Title: DNA repair protein RAD16 (RAD16), Saccharomyces cerevisiae

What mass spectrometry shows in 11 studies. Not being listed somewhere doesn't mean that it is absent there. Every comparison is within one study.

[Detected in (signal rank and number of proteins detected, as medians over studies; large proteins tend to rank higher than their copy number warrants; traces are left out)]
cultured cells — #2600 of 4400 (5 studies, 830 to 3000)

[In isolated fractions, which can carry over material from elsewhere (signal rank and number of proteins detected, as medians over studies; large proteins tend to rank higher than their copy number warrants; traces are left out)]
cultured cells, chromatin — #760 of 4300 (2 studies, 370 to 1200)

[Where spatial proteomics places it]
nucleus — yeast cells

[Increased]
Saccharomyces cerevisiae chemostat cultures at dilution rate 0.2 per hour | nitrogen limitation (C/N 30) vs carbon limitation | 1.7× (n=2)
Saccharomyces cerevisiae chemostat cultures at dilution rate 0.2 per hour | nitrogen limitation (C/N 50) vs carbon limitation | 1.8× (n=2)
haploid Saccharomyces cerevisiae cells grown in SCD medium | prior heat shock vs no heat shock, 1 h glucose starvation | 1.6× (n=4)

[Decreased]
chromatin fraction of alpha-factor G1-arrested Saccharomyces cerevisiae cells | Zeocin vs untreated, in wild-type cells | 1.6× (n=3)
whole cells of Saccharomyces cerevisiae strain BY4741 | oleate vs glucose as carbon source | 9.4× (n=4)

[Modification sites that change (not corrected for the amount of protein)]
T85 phosphorylation (P31244): Saccharomyces cerevisiae cells grown in synthetic dextrose complete medium | rapamycin for 1 h vs untreated, in npr1 deletion cells | 1.7× higher (n=3)